**Glycine max LOC100818117 (Clathrin light chain) [I1MEF8]**

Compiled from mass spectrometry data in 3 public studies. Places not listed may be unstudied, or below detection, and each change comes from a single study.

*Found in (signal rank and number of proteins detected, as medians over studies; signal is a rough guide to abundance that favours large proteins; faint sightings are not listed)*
• radicle: rank 710 of 3100 (1 study)
• tofu: rank 750 of 1300 (1 study)
• tempeh (microbial community with Glycine max): rank 680 of 1100 (1 study)
• alternative protein food: rank 1600 of 4300 (1 study)